**Protein content of wild-type fission yeast whole-cell lysate [1-200 of 1203]**

Wild-type Schizosaccharomyces pombe cells were grown in minimal glucose medium with limited uracil, labelled with 4-thiouracil and UV-crosslinked, then lysed by grinding in liquid nitrogen. This whole-cell lysate was analysed to measure overall protein levels, which serve as a reference for judging how strongly proteins bind RNA.

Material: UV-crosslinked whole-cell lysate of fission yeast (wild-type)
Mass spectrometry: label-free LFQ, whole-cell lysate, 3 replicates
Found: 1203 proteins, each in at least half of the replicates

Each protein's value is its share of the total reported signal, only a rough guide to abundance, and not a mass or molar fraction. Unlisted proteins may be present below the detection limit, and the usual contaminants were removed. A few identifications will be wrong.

| gene | protein id | protein name | abundance (ppm) |
| --- | --- | --- | --- |
| met26 | Q9UT19 | Probable 5-methyltetrahydropteroyltriglutamate--homocysteine methyltransferase | 42000 |
| pgk1 | O60101 | Phosphoglycerate kinase | 35000 |
| tdh1 | P78958 | Glyceraldehyde-3-phosphate dehydrogenase 1 | 33000 |
| eno101 | P40370 | Enolase 1-1 | 33000 |
| pdc101 | Q92345 | Probable pyruvate decarboxylase Pdc101 | 27000 |
| tef103/tef102 | P0CT55 | Elongation factor 1-alpha-B/C | 23000 |
| tpi1 | P07669 | Triosephosphate isomerase | 20000 |
| urg1 | Q9US41 | Uracil-regulated protein 1 | 18000 |
| gpm1 | P36623 | Phosphoglycerate mutase | 17000 |
| pi047 | O13639 | Adenosylhomocysteinase | 17000 |
| ssa2 | O59855 | Probable heat shock protein ssa2 | 16000 |
| sam1 | O60198 | S-adenosylmethionine synthase | 15000 |
| SPAC24C9.12c | O13972 | Probable serine hydroxymethyltransferase, cytosolic | 12000 |
| pyk1 | Q10208 | Pyruvate kinase | 11000 |
| swo1 | P41887 | Heat shock protein 90 homolog | 11000 |
| fba1 | P36580 | Fructose-bisphosphate aldolase | 10000 |
| pma1 | P09627 | Plasma membrane ATPase 1 | 10000 |
| adh1 | P00332 | Alcohol dehydrogenase | 10000 |
| SPAC11D3.15 | Q10094 | Uncharacterized protein C11D3.15 | 9500 |
| urg2 | Q9US43 | Putative uracil phosphoribosyltransferase urg2 | 8700 |
| SPBC660.16 | P78812 | 6-phosphogluconate dehydrogenase, decarboxylating | 7800 |
| nmt1 | P36597 | 4-amino-5-hydroxymethyl-2-methylpyrimidine phosphate synthase | 7400 |
| mae2 | P40375 | NAD-dependent malic enzyme | 7300 |
| eft201 | O14460 | Elongation factor 2 | 7100 |
| rad24 | P42656 | Checkpoint signal transducer rad24 | 6900 |
| act1 | P10989 | Actin | 6600 |
| aat2 | O42652 | Aspartate aminotransferase, cytoplasmic | 6400 |
| gdh1 | P78804 | NADP-specific glutamate dehydrogenase | 6300 |
| tef3 | O94489 | Elongation factor 3 | 6300 |
| pgi1 | P78917 | Glucose-6-phosphate isomerase | 6100 |
| SPBC2G5.05 | Q9URM2 | Probable transketolase | 6000 |
| SPBC24C6.04 | O74766 | Probable delta-1-pyrroline-5-carboxylate dehydrogenase | 5700 |
| sks2 | Q10284 | Ribosome-associated molecular chaperone sks2 | 5500 |
| sua1 | P78937 | Sulfate adenylyltransferase | 5300 |
| rps3 | O60128 | Small ribosomal subunit protein uS3 | 5300 |
| tpx1 | O74887 | Peroxiredoxin tpx1 | 5200 |
| cpc2 | Q10281 | Small ribosomal subunit protein RACK1 | 5000 |
| rps1802/rps1801 | P0CT67 | Small ribosomal subunit protein uS13B | 4900 |
| pfk1 | O42938 | ATP-dependent 6-phosphofructokinase | 4700 |
| adh4 | Q09669 | Alcohol dehydrogenase 4 | 4600 |
| ppi1 | P18253 | Peptidyl-prolyl cis-trans isomerase | 4300 |
| SPAC521.03 | Q9P7B4 | NADP-dependent 3-hydroxy acid dehydrogenase | 4200 |
| ppa1 | P19117 | Inorganic pyrophosphatase | 4100 |
| pss1 | O59838 | Heat shock protein homolog pss1 | 4100 |
| hsp60 | Q09864 | Heat shock protein 60, mitochondrial | 4100 |
| SPAC9E9.09c | O14293 | Putative aldehyde dehydrogenase-like protein C9E9.09c | 3900 |
| SPAC25B8.12c | Q9UTA6 | Uncharacterized hydrolase C25B8.12c | 3800 |
| ssc1 | P22774 | Iron-sulfur cluster biogenesis chaperone, mitochondrial | 3700 |
| SPCC364.07 | P87228 | Putative D-3-phosphoglycerate dehydrogenase | 3700 |
| ilv5 | P78827 | Probable ketol-acid reductoisomerase, mitochondrial | 3700 |
| hxk2 | P50521 | Hexokinase-2 | 3600 |
| SPAC2E11.10 | O14075 | Putative 2-hydroxyacid dehydrogenase UNK4.10 | 3600 |
| rps102 | O94438 | Small ribosomal subunit protein eS1B | 3500 |
| rps002 | Q9P546 | Small ribosomal subunit protein uS2B | 3500 |
| asn1 | P78753 | Probable asparagine synthetase [glutamine-hydrolyzing] | 3300 |
| gpd1 | P21696 | Glycerol-3-phosphate dehydrogenase [NAD(+)] 1 | 3200 |
| ade10 | O74928 | Bifunctional purine biosynthesis protein ade10 | 3200 |
| pyr1 | Q9UUE1 | Pyruvate carboxylase | 3200 |
| rpl701 | O60143 | Large ribosomal subunit protein uL30C | 3100 |
| idp1 | O14254 | Probable isocitrate dehydrogenase [NADP], mitochondrial | 3100 |
| rpl8 | O13672 | Large ribosomal subunit protein eL8 | 3000 |
| mmf2 | Q9UR06 | Protein mmf2, mitochondrial | 3000 |
| met17 | O13326 | Homocysteine synthase | 3000 |
| lys9 | O59711 | Saccharopine dehydrogenase [NADP(+), L-glutamate-forming] | 3000 |
| egd2 | P87147 | Nascent polypeptide-associated complex subunit alpha | 3000 |
| pmp20 | O14313 | Peroxisomal membrane associated protein 20 | 2900 |
| urg3 | Q9US42 | Protein urg3 | 2800 |
| tal1 | O42700 | Transaldolase | 2800 |
| rpl402 | P35679 | Large ribosomal subunit protein uL4A | 2800 |
| rps1102/rps1101 | P0CT74 | Small ribosomal subunit protein uS17B | 2700 |
| snz1 | O14027 | Probable pyridoxal 5'-phosphate synthase subunit PDX1 | 2700 |
| fas2 | Q10289 | Fatty acid synthase subunit alpha | 2700 |
| bip1 | P36604 | Endoplasmic reticulum chaperone BiP | 2600 |
| rps902 | O59675 | Small ribosomal subunit protein uS4B | 2600 |
| lys4 | Q9Y823 | Homocitrate synthase, mitochondrial | 2500 |
| thi2 | P40998 | Thiamine thiazole synthase | 2500 |
| erg10 | Q9UQW6 | Acetyl-CoA acetyltransferase | 2500 |
| fas1 | Q9UUG0 | Fatty acid synthase subunit beta | 2500 |
| vip1 | P87216 | Protein vip1 | 2500 |
| tif1 | P47943 | ATP-dependent RNA helicase eIF4A | 2500 |
| arg4 | O94313 | Carbamoyl phosphate synthase arginine-specific large chain, mitochondrial | 2500 |
| ubi5/ubi3/uep1/… | P0C8R3 | Ubiquitin-ribosomal protein eS31B fusion protein | 2400 |
| SPBC839.16 | Q8WZJ7 | C-1-tetrahydrofolate synthase, cytoplasmic | 2400 |
| arf1 | P36579 | ADP-ribosylation factor 1 | 2400 |
| gcv2 | Q09785 | Putative glycine dehydrogenase (decarboxylating), mitochondrial | 2400 |
| zwf1 | O00091 | Glucose-6-phosphate 1-dehydrogenase | 2300 |
| trx1 | O14463 | Thioredoxin-1 | 2300 |
| pab1 | P31209 | Polyadenylate-binding protein, cytoplasmic and nuclear | 2200 |
| mmf1 | O43003 | Protein mmf1, mitochondrial | 2200 |
| tef5 | O74173 | Elongation factor 1-beta | 2200 |
| SPAC1039.02 | Q9US39 | Uncharacterized protein C1039.02 | 2200 |
| cof1 | P78929 | Cofilin | 2200 |
| rps20 | O74893 | Small ribosomal subunit protein uS10 | 2100 |
| atp2 | P22068 | ATP synthase subunit beta, mitochondrial | 2100 |
| rps13 | P28189 | Small ribosomal subunit protein uS15 | 2100 |
| rpl301/rpl302 | P40372 | Large ribosomal subunit protein uL3A | 2100 |
| rps1402/rps1401 | P0CT57 | Small ribosomal subunit protein uS11B | 2100 |
| krs1 | Q9UUE6 | Lysine--tRNA ligase, cytoplasmic | 2000 |
| SPAC24C9.06c | O13966 | Aconitate hydratase, mitochondrial | 2000 |
| rpl2802 | P36585 | Large ribosomal subunit protein uL15A | 2000 |
| xan1 | O74885 | Alpha-ketoglutarate-dependent xanthine dioxygenase xan1 | 2000 |
| SPAC1348.06c/SPBPB2B2.15/SPAC977.05c | P0CU13 | VEL1-related protein SPBC1348.06c | 2000 |
| but2 | P87167 | Uba3-binding protein but2 | 2000 |
| atp1 | P24487 | ATP synthase subunit alpha, mitochondrial | 1900 |
| rps802/rps801 | Q9P7B2 | Small ribosomal subunit protein eS8B | 1900 |
| hxk1 | Q09756 | Hexokinase-1 | 1900 |
| SPBC12C2.07c | Q09741 | Spermidine synthase | 1900 |
| rpl1602 | O42848 | Large ribosomal subunit protein uL13A | 1800 |
| SPAC26F1.07 | Q10494 | Uncharacterized oxidoreductase C26F1.07 | 1800 |
| arg12 | O94354 | Argininosuccinate synthase | 1800 |
| rps7 | Q10101 | Small ribosomal subunit protein eS7 | 1800 |
| gua1 | O14344 | Inosine-5'-monophosphate dehydrogenase | 1800 |
| rpl2002/rpl2001 | P0CT69 | Large ribosomal subunit protein eL20B | 1700 |
| rps402 | Q9USW5 | Small ribosomal subunit protein eS4B | 1700 |
| rad25 | P42657 | Checkpoint signal transducer rad25 | 1700 |
| vas2 | O75005 | Valine--tRNA ligase | 1700 |
| rps2 | O74892 | Small ribosomal subunit protein uS5 | 1700 |
| rpl1901 | P05734 | Large ribosomal subunit protein eL19A | 1600 |
| pil1 | O74960 | Probable sphingolipid long chain base-responsive protein pil1 | 1600 |
| rpl15 | O74895 | Large ribosomal subunit protein eL15A | 1600 |
| oga1 | O42914 | Ribosome-associated protein oga1 | 1600 |
| gln1 | Q09179 | Glutamine synthetase | 1500 |
| sod1 | P28758 | Superoxide dismutase [Cu-Zn] | 1500 |
| hmt2 | O94284 | Sulfide:quinone oxidoreductase, mitochondrial | 1500 |
| pmm1 | Q9UTJ2 | Phosphomannomutase | 1500 |
| adk1 | P33075 | Adenylate kinase | 1500 |
| rpl1102/rpl1101 | P0CT78 | Large ribosomal subunit protein uL5B | 1500 |
| rpl6 | P79071 | Large ribosomal subunit protein eL6 | 1500 |
| rpl26 | P78946 | Large ribosomal subunit protein uL24 | 1500 |
| rpp201 | P08094 | Large ribosomal subunit protein P2A | 1500 |
| eca39 | O14370 | Branched-chain-amino-acid aminotransferase, mitochondrial | 1500 |
| htb1 | P04913 | Histone H2B-alpha | 1500 |
| rpl14 | O94238 | Large ribosomal subunit protein eL14 | 1500 |
| rps502/rps5 | Q9P3T6 | Small ribosomal subunit protein uS7B | 1400 |
| rpl13 | O74175 | Large ribosomal subunit protein eL13 | 1400 |
| SPAC56E4.03 | O14192 | Aromatic amino acid aminotransferase C56E4.03 | 1400 |
| yakc | Q09923 | Aldo-keto reductase yakc [NADP(+)] | 1400 |
| aro4 | Q9UT09 | Phospho-2-dehydro-3-deoxyheptonate aldolase, tyrosine-inhibited | 1400 |
| SPAC25G10.08 | Q10425 | Eukaryotic translation initiation factor 3 subunit B | 1400 |
| sti1 | Q9USI5 | Heat shock protein sti1 homolog | 1400 |
| rpl44 | O14069 | Large ribosomal subunit protein eL28 | 1400 |
| nrs1 | O94567 | Probable asparagine--tRNA ligase, cytoplasmic | 1400 |
| SPAC1F5.02 | Q10057 | Putative protein disulfide-isomerase C1F5.02 | 1400 |
| rpp0 | O74864 | Large ribosomal subunit protein uL10 | 1300 |
| nop56 | O94514 | Nucleolar protein 56 | 1300 |
| rps1602/rps1601 | P0CT65 | Small ribosomal subunit protein uS9B | 1300 |
| rpl1801 | Q10192 | Large ribosomal subunit protein eL18A | 1300 |
| rpl35 | O74904 | Large ribosomal subunit protein uL29 | 1300 |
| tif51a | P56289 | Eukaryotic translation initiation factor 5A-1 | 1300 |
| SPAC29A4.15 | O14018 | Serine--tRNA ligase, cytoplasmic | 1300 |
| plb1 | P78854 | Lysophospholipase 1 | 1300 |
| rps001 | Q9Y7L8 | Small ribosomal subunit protein uS2A | 1300 |
| rps2202/rps2201 | P0CT59 | Small ribosomal subunit protein uS8B | 1300 |
| SPAC22A12.16 | O13907 | Probable ATP-citrate synthase subunit 2 | 1300 |
| ade8 | O60105 | Adenylosuccinate lyase | 1300 |
| p23fy | Q10344 | Translationally-controlled tumor protein homolog | 1200 |
| pho1 | P08091 | Acid phosphatase | 1200 |
| cal1 | P36581 | Calnexin homolog | 1200 |
| dps1 | O74407 | Aspartate--tRNA ligase, cytoplasmic | 1200 |
| ade2 | Q02787 | Adenylosuccinate synthetase | 1200 |
| rpl1002 | Q9P769 | Large ribosomal subunit protein uL16B | 1200 |
| arg1 | O74548 | Probable acetylornithine aminotransferase, mitochondrial | 1200 |
| rps602/rps601 | Q9C0Z7 | Small ribosomal subunit protein eS6B | 1200 |
| SPAC977.14c/SPAC750.01 | Q9P7U2 | Putative aryl-alcohol dehydrogenase C977.14c | 1200 |
| rpl3601/rpl3602 | Q92365 | Large ribosomal subunit protein eL36A | 1200 |
| rps1201 | O14062 | Small ribosomal subunit protein eS12A | 1200 |
| rps1702 | Q9P7J6 | Small ribosomal subunit protein eS17B | 1200 |
| car2 | Q9P7L5 | Ornithine aminotransferase car2 | 1200 |
| cdc48 | Q9P3A7 | Cell division cycle protein 48 | 1200 |
| hom6 | O94671 | Homoserine dehydrogenase | 1200 |
| thrc | Q42598 | Threonine synthase | 1100 |
| SPAC1F12.07 | Q10349 | Putative phosphoserine aminotransferase | 1100 |
| rpl501/rpl502 | P52822 | Large ribosomal subunit protein uL18A | 1100 |
| rpl803/rpl802/rpl801 | P0CT72 | Large ribosomal subunit protein uL2C | 1100 |
| irs1 | O13651 | Isoleucine--tRNA ligase, cytoplasmic | 1100 |
| hsp9 | P50519 | Heat shock protein hsp9 | 1100 |
| SPBC1703.07 | Q9P7W3 | Probable ATP-citrate synthase subunit 1 | 1100 |
| SPCC1223.09 | O74409 | Uricase | 1100 |
| lrs1 | Q10490 | Putative leucine--tRNA ligase, cytoplasmic | 1000 |
| dld1 | O00087 | Dihydrolipoyl dehydrogenase, mitochondrial | 1000 |
| hsp10 | O59804 | 10 kDa heat shock protein, mitochondrial | 1000 |
| rpl2502 | O74391 | Large ribosomal subunit protein uL23B | 1000 |
| hcs1 | P54874 | Hydroxymethylglutaryl-CoA synthase | 1000 |
| rpl3201 | O42935 | Large ribosomal subunit protein eL32B | 1000 |
| fim1 | O59945 | Fimbrin | 1000 |
| lat1 | O59816 | Dihydrolipoyllysine-residue acetyltransferase component of pyruvate dehydrogenase complex, mitochondrial | 990 |
| mlo3 | Q09330 | mRNA export protein mlo3 | 990 |
| rps1901/rps1902 | P58234 | Small ribosomal subunit protein eS19A | 990 |
| hom2 | P78780 | Aspartate-semialdehyde dehydrogenase | 990 |
| SPBC530.07c | O59743 | Uncharacterized protein C530.07c | 990 |
| rpl2701 | O14388 | Large ribosomal subunit protein eL27A | 980 |
| sir1 | Q1K9C2 | Sulfite reductase [NADPH] subunit beta | 970 |
| pda1 | Q10489 | Pyruvate dehydrogenase E1 component subunit alpha, mitochondrial | 970 |
| aco2 | Q9P7D4 | Aconitase-ribosomal protein bL21m fusion protein | 970 |
| spi1 | P28748 | GTP-binding nuclear protein spi1 | 960 |
| gcv1 | O14110 | Probable aminomethyltransferase, mitochondrial | 940 |
| lys3 | Q09694 | Saccharopine dehydrogenase [NAD(+), L-lysine-forming] | 940 |
| rpl22 | Q09668 | Large ribosomal subunit protein eL22 | 930 |
| ura1 | Q09794 | Multifunctional protein ura1 | 930 |
| SPAC17G8.06c | Q10318 | Dihydroxy-acid dehydratase, mitochondrial | 930 |

Glycolytic enzymes, methionine and S-adenosylmethionine cycle enzymes (met26, sam1, adenosylhomocysteinase), elongation factors and Hsp70/Hsp90 chaperones dominate the top of the list, as expected for growing yeast. The uracil-inducible proteins urg1 and urg2 rank high, consistent with the uracil supplied in the medium.